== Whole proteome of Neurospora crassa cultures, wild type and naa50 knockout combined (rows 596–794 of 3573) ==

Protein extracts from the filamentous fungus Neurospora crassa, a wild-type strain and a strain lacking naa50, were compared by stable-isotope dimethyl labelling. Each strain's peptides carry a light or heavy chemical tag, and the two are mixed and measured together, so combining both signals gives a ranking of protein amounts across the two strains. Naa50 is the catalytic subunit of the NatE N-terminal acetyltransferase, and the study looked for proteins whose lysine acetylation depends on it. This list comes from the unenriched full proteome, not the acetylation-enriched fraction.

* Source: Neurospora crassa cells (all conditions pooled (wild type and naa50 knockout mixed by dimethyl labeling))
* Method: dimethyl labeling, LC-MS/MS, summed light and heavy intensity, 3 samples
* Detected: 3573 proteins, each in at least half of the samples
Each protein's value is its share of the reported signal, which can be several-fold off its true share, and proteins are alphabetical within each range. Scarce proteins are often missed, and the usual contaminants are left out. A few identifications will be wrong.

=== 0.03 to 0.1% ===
{"gene": "acd-3", "accession": "Q1K855", "description": "Acyl-CoA dehydrogenase family member 11"}
{"gene": "alc-1", "accession": "P18407", "description": "Allantoicase"}
{"gene": "alv-1", "accession": "Q7RVY5", "description": "5-aminolevulinate synthase, mitochondrial"}
{"gene": "camk-4", "accession": "V5IPS5", "description": "Serine/threonine-protein kinase"}
{"gene": "cbr1", "accession": "Q7RXL1", "description": "NADH-cytochrome b5 reductase 1"}
{"gene": "cys-9", "accession": "P51978", "description": "Thioredoxin reductase"}
{"gene": "drh-1", "accession": "Q7SBC6", "description": "ATP-dependent RNA helicase dbp2"}
{"gene": "eif3g", "accession": "Q6MFP4", "description": "Eukaryotic translation initiation factor 3 subunit G"}
{"gene": "hsp90a", "accession": "F5HII2", "description": "Heat shock protein 90-associated"}
{"gene": "NCU01233", "accession": "Q1K822", "description": "Aldose reductase"}
{"gene": "NCU01468", "accession": "Q7RXW3", "description": "Translation initiation factor eIF-2B subunit delta"}
{"gene": "NCU02624", "accession": "Q7SDI6", "description": "Cytochrome P450 51"}
{"gene": "NCU02961", "accession": "Q7SH08", "description": "Exonuclease"}
{"gene": "NCU03125", "accession": "Q7SFX0", "description": "NIMA-interacting protein TinC"}
{"gene": "NCU04448", "accession": "Q7RWB8", "description": "T-complex protein 1 subunit alpha"}
{"gene": "NCU05120", "accession": "Q7RYF4", "description": "DNA-directed RNA polymerase subunit beta"}
{"gene": "NCU05495", "accession": "Q7S6U4", "description": "Cyanovirin-N homolog"}
{"gene": "NCU06915", "accession": "Q7S3D8", "description": "Uncharacterized protein"}
{"gene": "NCU07574", "accession": "Q7S118", "description": "NTF2 and RRM domain-containing protein"}
{"gene": "NCU08877", "accession": "Q7S790", "description": "Glycine cleavage system H protein"}
{"gene": "NCU08951", "accession": "Q1K6L4", "description": "H/ACA ribonucleoprotein complex subunit 2"}
{"gene": "NCU09808", "accession": "Q7SDJ3", "description": "Dynamin-1"}
{"gene": "NCU09861", "accession": "V5IL20", "description": "Ser/Thr protein phosphatase"}
{"gene": "npc-1", "accession": "Q7SI17", "description": "Nascent polypeptide-associated complex subunit alpha"}
{"gene": "nuo-24", "accession": "P40915", "description": "NADH-ubiquinone oxidoreductase 24 kDa subunit, mitochondrial"}
{"gene": "rpn-6", "accession": "Q1K564", "description": "26S proteasome non-ATPase regulatory subunit 11"}
{"gene": "rpt-2", "accession": "F5HCG6", "description": "26S protease regulatory subunit 4"}
{"gene": "scp", "accession": "V5IQ13", "description": "Extracellular serine carboxypeptidase"}

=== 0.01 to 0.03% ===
{"gene": "65E11.030", "protein id": "Q9HEG3", "name": "Imidazoleglycerol-phosphate dehydratase"}
{"gene": "acu-6", "protein id": "Q7RVS9", "name": "Phosphoenolpyruvate carboxykinase (ATP)"}
{"gene": "acu-8", "protein id": "P15937", "name": "Acetyl-CoA hydrolase"}
{"gene": "ad-9", "protein id": "Q7SD96", "name": "Phosphoribosylglycinamide formyltransferase"}
{"gene": "B23L21.190", "protein id": "Q9P5L0", "name": "Probable cytochrome b5"}
{"gene": "B7H23.090", "protein id": "Q7S7L7", "name": "Methionine aminopeptidase 2"}
{"gene": "chol-1", "protein id": "Q7SAJ6", "name": "Phosphatidylethanolamine N-methyltransferase"}
{"gene": "ck-1b", "protein id": "V5IKR9", "name": "Casein kinase 1b"}
{"gene": "cna-1", "protein id": "Q05681", "name": "Serine/threonine-protein phosphatase 2B catalytic subunit"}
{"gene": "cot-1", "protein id": "P38679", "name": "Serine/threonine-protein kinase cot-1"}
{"gene": "cprA", "protein id": "Q7SEI4", "name": "NADPH--cytochrome P450 reductase"}
{"gene": "cpyA", "protein id": "Q7RXW8", "name": "Carboxypeptidase Y homolog A"}
{"gene": "cry", "protein id": "Q7SI68", "name": "Putative cryptochrome DASH, mitochondrial"}
{"gene": "cys-17", "protein id": "Q7RYW6", "name": "Cysteine synthase 1"}
{"gene": "dbp-5", "protein id": "Q8X0X2", "name": "ATP-dependent RNA helicase dbp-5"}
{"gene": "drh-10", "protein id": "Q7S5D9", "name": "ATP-dependent RNA helicase dhh1"}
{"gene": "eat-2", "protein id": "Q7SDY1", "name": "Cytoskeleton assembly control protein Sla2"}
{"gene": "eat-5", "protein id": "V5IRD7", "name": "Cytochrome c oxidase subunit 13, mitochondrial"}
{"gene": "ehd3", "protein id": "Q1K7A4", "name": "Small ribosomal subunit protein mS47"}
{"gene": "erg-6", "protein id": "Q7S4Z6", "name": "Probable squalene synthase"}
{"gene": "fac-1", "protein id": "Q9P5K9", "name": "F-actin-capping protein subunit alpha"}
{"gene": "fac-2", "protein id": "Q7SCP4", "name": "F-actin-capping protein subunit beta"}
{"gene": "fkr-4", "protein id": "Q7SCN0", "name": "FK506-binding protein 4"}
{"gene": "fkr-5", "protein id": "O60046", "name": "FK506-binding protein 2"}
{"gene": "gdh-1", "protein id": "P00365", "name": "NAD-specific glutamate dehydrogenase"}
{"gene": "gh31-2", "protein id": "Q1K7D3", "name": "Glucosidase II alpha subunit"}
{"gene": "grpe", "protein id": "Q9P5U4", "name": "GrpE protein homolog, mitochondrial"}
{"gene": "gst-1", "protein id": "Q7S5R3", "name": "Glutathione transferase"}
{"gene": "gst-2", "protein id": "Q1K7N7", "name": "Theta class glutathione S-transferase"}
{"gene": "hel-1", "protein id": "Q8WZS3", "name": "RuvB-like helicase 1"}
{"gene": "hel-2", "protein id": "Q873C7", "name": "RuvB-like helicase 2"}
{"gene": "hog-1", "protein id": "Q96TL5", "name": "Mitogen-activated protein kinase hog-1"}
{"gene": "katG", "protein id": "Q8X182", "name": "Catalase-peroxidase"}
{"gene": "kin", "protein id": "P48467", "name": "Kinesin heavy chain"}
{"gene": "lys-4", "protein id": "Q870W1", "name": "Homoaconitase, mitochondrial"}
{"gene": "MCM7", "protein id": "Q7SD07", "name": "DNA replication licensing factor MCM7"}
{"gene": "mpg-1", "protein id": "Q7RVR8", "name": "Mannose-1-phosphate guanyltransferase"}
{"gene": "mrpl35", "protein id": "Q7RXV8", "name": "Large ribosomal subunit protein mL38"}
{"gene": "mrpl40", "protein id": "Q7RXU7", "name": "Large ribosomal subunit protein uL24m"}
{"gene": "mrpl50", "protein id": "Q7S054", "name": "Large ribosomal subunit protein bL9m"}
{"gene": "nca-1", "protein id": "Q1K909", "name": "Calcium-transporting ATPase"}
{"gene": "NCU00122", "protein id": "Q7RYK7", "name": "Aspartyl aminopeptidase"}
{"gene": "NCU00243", "protein id": "Q7RZW8", "name": "Microtubule-associated protein RP/EB family member 1"}
{"gene": "NCU00263", "protein id": "Q7RZV0", "name": "Serin endopeptidase"}
{"gene": "NCU00273", "protein id": "Q7RZU0", "name": "Nuclear pore complex subunit Nup192"}
{"gene": "NCU00397", "protein id": "Q7RYR3", "name": "SGNH_hydro domain-containing protein"}
{"gene": "NCU00472", "protein id": "Q7RXX3", "name": "Hsp90 chaperone protein kinase-targeting subunit"}
{"gene": "NCU00493", "protein id": "Q7RWT5", "name": "Coatomer subunit delta"}
{"gene": "NCU00520", "protein id": "Q7SCL7", "name": "Oxidoreductase"}
{"gene": "NCU00707", "protein id": "Q7SET9", "name": "RRM domain-containing protein"}
{"gene": "NCU00768", "protein id": "Q7SFW1", "name": "mRNA binding post-transcriptional regulator"}
{"gene": "NCU01240", "protein id": "V5IMX0", "name": "DUF1688-domain-containing protein"}
{"gene": "NCU01347", "protein id": "Q1K7T1", "name": "GST N-terminal domain-containing protein"}
{"gene": "NCU01440", "protein id": "V5INB2", "name": "Myosin-2"}
{"gene": "NCU01455", "protein id": "A3RNH7", "name": "Signal recognition particle subunit SRP72"}
{"gene": "NCU01511", "protein id": "Q1K5K4", "name": "Urease accessory protein ureG"}
{"gene": "NCU01523", "protein id": "F5H8U4", "name": "GTP-binding protein ypt3"}
{"gene": "NCU01648", "protein id": "Q1K4Z4", "name": "Dolichyl-phosphate-mannose-protein mannosyltransferase 2"}
{"gene": "NCU01652", "protein id": "Q1K4Z1", "name": "O-acetylhomoserine"}
{"gene": "NCU01654", "protein id": "Q7RWZ6", "name": "Long-chain-fatty-acid-CoA ligase 1"}
{"gene": "NCU01918", "protein id": "Q7SH88", "name": "Actin-related protein 2/3 complex subunit 4"}
{"gene": "NCU01919", "protein id": "Q7SH87", "name": "Ubiquitin carboxyl-terminal hydrolase"}
{"gene": "NCU02541", "protein id": "Q7SHS3", "name": "Dolichyl-diphosphooligosaccharide--protein glycosyltransferase subunit 1"}
{"gene": "NCU02599", "protein id": "Q7SG21", "name": "BAP31 domain-containing protein"}
{"gene": "NCU02720", "protein id": "Q7SGC9", "name": "HTH La-type RNA-binding domain-containing protein"}
{"gene": "NCU02736", "protein id": "V5IQV9", "name": "RRM domain-containing protein"}
{"gene": "NCU02781", "protein id": "Q7SE13", "name": "Actin-related protein 2/3 complex subunit"}
{"gene": "NCU02813", "protein id": "Q7SEK1", "name": "Eukaryotic translation initiation factor 3 subunit M"}
{"gene": "NCU02904", "protein id": "Q7SHK0", "name": "Alpha/beta hydrolase fold protein"}
{"gene": "NCU02972", "protein id": "Q1K949", "name": "Uncharacterized protein"}
{"gene": "NCU03084", "protein id": "V5IQM2", "name": "Inosine-uridine preferring nucleoside hydrolase"}
{"gene": "NCU03108", "protein id": "Q7SFY6", "name": "Glutamate carboxypeptidase"}
{"gene": "NCU03155", "protein id": "Q7SEX6", "name": "Mitochondrial pyruvate carrier"}
{"gene": "NCU03207", "protein id": "Q7SGW2", "name": "Ran GTPase activating protein 1"}
{"gene": "NCU03263", "protein id": "Q7SEG5", "name": "Transmembrane protein"}
{"gene": "NCU03290", "protein id": "V5IQR9", "name": "Dipeptidyl peptidase"}
{"gene": "NCU03387", "protein id": "Q1K5G2", "name": "Vesicular-fusion protein SEC18"}
{"gene": "NCU03399", "protein id": "Q7RY12", "name": "YAG7-like dimerisation domain-containing protein"}
{"gene": "NCU03548", "protein id": "Q1K4M0", "name": "Mannose-1-phosphate guanyltransferase"}
{"gene": "NCU03696", "protein id": "Q1K7Z9", "name": "Nitroreductase"}
{"gene": "NCU03731", "protein id": "Q1K7X7", "name": "HAD superfamily hydrolase"}
{"gene": "NCU03870", "protein id": "V5IM39", "name": "AMPK1_CBM domain-containing protein"}
{"gene": "NCU03990", "protein id": "V5INA7", "name": "RRM domain-containing protein"}
{"gene": "NCU04069", "protein id": "Q7RZE9", "name": "3-phosphoadenosine 5-phosphatase isoform B"}
{"gene": "NCU04087", "protein id": "Q7RWM2", "name": "Aha1 domain-containing protein"}
{"gene": "NCU04097", "protein id": "Q1K6V7", "name": "ABC transporter"}
{"gene": "NCU04104", "protein id": "Q1K6V2", "name": "Chromosome segregation protein Cse1"}
{"gene": "NCU04280", "protein id": "Q1K789", "name": "Aconitate hydratase, mitochondrial"}
{"gene": "NCU04314", "protein id": "Q7S7L2", "name": "STF2-like protein"}
{"gene": "NCU04323", "protein id": "V5IPL0", "name": "Dihydroorotase, variant"}
{"gene": "NCU04344", "protein id": "Q7RX32", "name": "Translation initiation factor eIF-2B alpha subunit"}
{"gene": "NCU04463", "protein id": "Q7RYE4", "name": "Non-repetitive nucleoporin"}
{"gene": "NCU04493", "protein id": "Q7RYB4", "name": "Yeast cell wall synthesis Kre9/Knh1-like N-terminal domain-containing protein"}
{"gene": "NCU04511", "protein id": "Q7RY52", "name": "Bud site selection protein 7"}
{"gene": "NCU04885", "protein id": "Q7S081", "name": "Alpha-xylosidase"}
{"gene": "NCU04946", "protein id": "Q7S3S1", "name": "DUF5353 domain-containing protein"}
{"gene": "NCU05136", "protein id": "Q1K5A3", "name": "Endo alpha-1,4 polygalactosaminidase"}
{"gene": "NCU05264", "protein id": "Q7S8C1", "name": "Pyrimidine 5-nucleotidase"}
{"gene": "NCU05342", "protein id": "Q1K8M2", "name": "3'(2'),5'-bisphosphate nucleotidase"}
{"gene": "NCU05387", "protein id": "Q1K8H5", "name": "Hydrolase"}
{"gene": "NCU05633", "protein id": "Q7S5S5", "name": "Stomatin family protein"}
{"gene": "NCU05828", "protein id": "Q7S5L5", "name": "Amidohydro_3 domain-containing protein"}
{"gene": "NCU06042", "protein id": "Q7S508", "name": "Fumarate reductase"}
{"gene": "NCU06199", "protein id": "Q7SBC4", "name": "RNA binding protein Jsn1"}
{"gene": "NCU06265", "protein id": "Q7SB48", "name": "Uncharacterized protein"}
{"gene": "NCU06272", "protein id": "Q7SB69", "name": "Mito ribosomal protein S16"}
{"gene": "NCU06361", "protein id": "V5ING7", "name": "Reticulon-like protein"}
{"gene": "NCU06402", "protein id": "V5INF4", "name": "C-4 methylsterol oxidase, variant"}
{"gene": "NCU06410", "protein id": "Q7RWE8", "name": "GTP-binding protein YPT52"}
{"gene": "NCU06540", "protein id": "Q7S9I6", "name": "Topisomerase II associated protein"}
{"gene": "NCU06678", "protein id": "Q7S7J5", "name": "5-3 exoribonuclease 1"}
{"gene": "NCU06711", "protein id": "Q1K6Y0", "name": "Lysine decarboxylase-like protein"}
{"gene": "NCU06761", "protein id": "Q1K8S9", "name": "Sphingosine-1-phosphate lyase"}
{"gene": "NCU06880", "protein id": "Q7S3H3", "name": "Peroxiredoxin"}
{"gene": "NCU07012", "protein id": "Q7S8D4", "name": "SH3 domain-containing protein"}
{"gene": "NCU07282", "protein id": "Q7S985", "name": "CUE domain-containing protein"}
{"gene": "NCU07287", "protein id": "Q7S980", "name": "Uncharacterized protein"}
{"gene": "NCU07414", "protein id": "Q7S1F9", "name": "DnaJ family protein"}
{"gene": "NCU08003", "protein id": "Q7SAN7", "name": "RSC complex subunit"}
{"gene": "NCU08044", "protein id": "Q7SAJ7", "name": "Oxidoreductase"}
{"gene": "NCU08280", "protein id": "Q7S8B3", "name": "Squalene epoxidase"}
{"gene": "NCU08295", "protein id": "Q7SA91", "name": "RNA-binding La domain-containing protein"}
{"gene": "NCU08550", "protein id": "U9W5H2", "name": "BTB domain-containing protein"}
{"gene": "NCU08607", "protein id": "Q7SFL1", "name": "Endoplasmic reticulum-Golgi intermediate compartment protein 3"}
{"gene": "NCU08998", "protein id": "U9W8R9", "name": "4-aminobutyrate aminotransferase, variant 2"}
{"gene": "NCU09210", "protein id": "Q7S3A4", "name": "Dyp-type peroxidase"}
{"gene": "NCU09237", "protein id": "Q7SCU3", "name": "KH domain RNA binding protein"}
{"gene": "NCU09300", "protein id": "V5IL65", "name": "RNA polymerase II subunit A C-terminal domain phosphatase"}
{"gene": "NCU09326", "protein id": "Q7SD58", "name": "Probable beta-glucosidase btgE"}
{"gene": "NCU09485", "protein id": "Q7SBZ8", "name": "Chaperone dnaK"}
{"gene": "NCU09492", "protein id": "V5IQD4", "name": "Dock180 protein"}
{"gene": "NCU09693", "protein id": "V5IL77", "name": "Uncharacterized protein"}
{"gene": "NCU09715", "protein id": "Q7S2R1", "name": "Trehalose-6-phosphate synthase"}
{"gene": "NCU09903", "protein id": "Q7S0E4", "name": "Elongation factor 3"}
{"gene": "NCU10020", "protein id": "Q7S0I6", "name": "Methionine synthase"}
{"gene": "NCU10073", "protein id": "Q7S016", "name": "Actin binding protein"}
{"gene": "NCU10273", "protein id": "A7UWE4", "name": "Hsc70 cochaperone"}
{"gene": "NCU11129", "protein id": "A7UWJ0", "name": "Carboxypeptidase s"}
{"gene": "NCU11381", "protein id": "A7UX64", "name": "Diphosphomevalonate decarboxylase"}
{"gene": "NCU16698", "protein id": "U9W5F4", "name": "Twinfilin-1"}
{"gene": "nhp-1", "protein id": "Q7S045", "name": "Non-histone chromosomal protein 6"}
{"gene": "npc-2", "protein id": "Q7SDU4", "name": "Nascent polypeptide-associated complex subunit beta"}
{"gene": "nuo-31", "protein id": "P23710", "name": "NADH-ubiquinone oxidoreductase 30.4 kDa subunit, mitochondrial"}
{"gene": "nuo-32", "protein id": "P24919", "name": "NADH-ubiquinone oxidoreductase 29.9 kDa subunit, mitochondrial"}
{"gene": "nuo-49", "protein id": "P22142", "name": "NADH-ubiquinone oxidoreductase 49 kDa subunit, mitochondrial"}
{"gene": "os-1", "protein id": "Q1K908", "name": "Histidine kinase"}
{"gene": "pca-2", "protein id": "Q8X077", "name": "Probable proteasome subunit alpha type-2"}
{"gene": "pca-3", "protein id": "Q7S2D6", "name": "Proteasome subunit alpha type"}
{"gene": "pca-5", "protein id": "Q7S903", "name": "Proteasome subunit alpha type"}
{"gene": "pca-6", "protein id": "Q1K6X9", "name": "Proteasome subunit alpha type"}
{"gene": "pcb-1", "protein id": "Q7S0Q9", "name": "Proteasome subunit beta"}
{"gene": "pcb-5", "protein id": "Q7SD84", "name": "Proteasome subunit beta"}
{"gene": "pcb-7", "protein id": "Q7S0B8", "name": "Proteasome subunit beta"}
{"gene": "ppm-1", "protein id": "Q7RYP0", "name": "6-phosphogluconolactonase"}
{"gene": "rad23", "protein id": "Q7S306", "name": "Rad23-like protein"}
{"gene": "rnr-1", "protein id": "Q9UW15", "name": "Ribonucleoside-diphosphate reductase large chain"}
{"gene": "rnr-2", "protein id": "Q9C167", "name": "Ribonucleoside-diphosphate reductase small chain"}
{"gene": "ro-1", "protein id": "P45443", "name": "Dynein heavy chain, cytoplasmic"}
{"gene": "rpn-7", "protein id": "Q7RZ97", "name": "Proteasome regulatory particle"}
{"gene": "rps-29", "protein id": "Q9C2P2", "name": "Small ribosomal subunit protein uS14"}
{"gene": "rsm24", "protein id": "Q1K5Z0", "name": "Small ribosomal subunit protein mS35"}
{"gene": "scon-3", "protein id": "Q8NK13", "name": "E3 ubiquitin ligase complex SCF subunit scon-3"}
{"gene": "sec24", "protein id": "Q7S4P3", "name": "Protein transport protein sec24"}
{"gene": "sey1", "protein id": "Q9P5X6", "name": "Protein sey1"}
{"gene": "stk-48", "protein id": "Q7SCC3", "name": "Protein-serine/threonine kinase"}
{"gene": "svf-1", "protein id": "Q7RX39", "name": "Ceramide-binding protein svf-1"}
{"gene": "tim50", "protein id": "Q874C1", "name": "Mitochondrial import inner membrane translocase subunit tim50"}
{"gene": "treB", "protein id": "O42783", "name": "Cytosolic neutral trehalase"}
{"gene": "trp-2", "protein id": "F5HB18", "name": "Anthranilate synthase component I"}
{"gene": "vma-5", "protein id": "Q7S202", "name": "V-type proton ATPase subunit C"}
{"gene": "vph-1", "protein id": "Q01290", "name": "V-type proton ATPase subunit a"}